Title: Macaca mulatta Syntaxin-7 (STX7)

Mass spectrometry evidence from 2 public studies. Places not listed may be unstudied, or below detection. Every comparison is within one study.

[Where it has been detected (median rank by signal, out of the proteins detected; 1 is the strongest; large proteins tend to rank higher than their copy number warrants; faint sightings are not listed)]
lung [no. 560 of 6200 (1 study)]
entorhinal cortex [no. 250 of 1300 (1 study)]
dorsolateral prefrontal cortex [no. 260 of 1100 (1 study)]
hypothalamus [no. 650 of 6100 (1 study)]
primary visual cortex [no. 310 of 1200 (1 study)]
hippocampus [no. 680 of 5800 (1 study)]
superior temporal gyrus [no. 750 of 6000 (1 study)]
spleen [no. 820 of 6400 (1 study)]
frontal pole [no. 830 of 6000 (1 study)]
supramarginal gyrus [no. 920 of 6200 (1 study)]
aortic arch [no. 890 of 4800 (1 study)]
pituitary gland [no. 1100 of 7200 (1 study)]
carotid artery [no. 940 of 4500 (1 study)]
stomach [no. 1200 of 6600 (1 study)]
kidney [no. 1100 of 5900 (1 study)]
ileocecum [no. 1300 of 5300 (1 study)]
femoral vein [no. 1000 of 3300 (1 study)]
pancreas [no. 1400 of 5300 (1 study)]
facial skin [no. 1100 of 3400 (1 study)]
thymus [no. 1600 of 6800 (1 study)]
cecum [no. 1700 of 6500 (1 study)]
adrenal gland [no. 1800 of 7100 (1 study)]
ovary [no. 1400 of 4400 (1 study)]
duodenum [no. 1600 of 5900 (1 study)]
fallopian tube [no. 1700 of 6400 (1 study)]
thyroid gland [no. 1600 of 5000 (1 study)]
femoral artery [no. 1300 of 3500 (1 study)]
uterus [no. 1600 of 4800 (1 study)]
heart [no. 1400 of 3300 (1 study)]
liver [no. 1800 of 4900 (1 study)]
skin of back [no. 2000 of 5300 (1 study)]
skeletal muscle [no. 1400 of 2000 (1 study)]